# Protein ElaA (elaA), Escherichia coli [P0AEH3]

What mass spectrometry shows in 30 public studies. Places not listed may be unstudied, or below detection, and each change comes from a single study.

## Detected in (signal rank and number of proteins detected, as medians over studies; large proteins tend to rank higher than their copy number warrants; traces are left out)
• biofilm — rank 870 of 2100 (2 studies, 700 to 1000)
• cultured cells (Escherichia coli with Escherichia phage hildybeyeler) — rank 1000 of 2400 (1 study)
• cultured cells — rank 1100 of 2100 (22 studies, middle half 940 to 1200)
• cultured cells (Escherichia coli with Escherichia virus T7) — rank 1800 of 2700 (1 study)

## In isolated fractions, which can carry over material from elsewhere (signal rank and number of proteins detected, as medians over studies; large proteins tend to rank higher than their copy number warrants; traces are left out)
• cultured cells, soluble high molecular weight fraction — rank 320 of 1800 (1 study)

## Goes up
• editing-deficient IleRS vs wild-type IleRS, both with clpB deletion and valine added, in Escherichia coli K-12 cells: 1.5× (n=4)
• valine added vs no addition, editing-deficient IleRS, in Escherichia coli K-12 cells: 1.7× (n=4)
• nitroxoline-resistant mutant M7 vs wild type, in Escherichia coli ATCC 25922 grown to early stationary phase in Mueller-Hinton broth: 2.4× (n=4)

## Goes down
• periplasmic hGH production (Hbp signal peptide) vs empty vector, in Escherichia coli W3110 Δrha cells carrying a rhamnose-inducible expression vector, grown in LB: quantified only in empty vector (n=3)

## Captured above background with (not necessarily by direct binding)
• Resc4 pull-down vs column without bait, in soluble lysate of Escherichia coli on Ni-NTA columns: quantified only in Resc4 bait (n=2)